== BTB domain-containing protein (KCTD12) in Gallus gallus ==

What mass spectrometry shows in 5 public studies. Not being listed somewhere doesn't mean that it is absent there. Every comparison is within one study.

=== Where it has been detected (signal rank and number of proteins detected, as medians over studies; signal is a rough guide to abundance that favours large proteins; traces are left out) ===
- brain: rank 730 of 6300 (1 study)
- DT40 cells: rank 1400 of 6100 (1 study)
- bursa of Fabricius (Gallus gallus with Reticuloendotheliosis virus): rank 1700 of 5600 (1 study)
- chondrogenic micromass culture: rank 3000 of 5900 (1 study)

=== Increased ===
- day 6 vs day 1 of chondrogenic culture, in chondrogenic micromass cultures from chicken embryonic limb bud chondroprogenitor cells: 3.3× (n=3)

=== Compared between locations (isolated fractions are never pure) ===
- migrasomes (collagen) vs cell body, in Gallus gallus embryo cells: 2.2× higher (n=3)
- migrasomes (trypsin) vs cell body, in Gallus gallus embryo cells: 2× higher (n=2)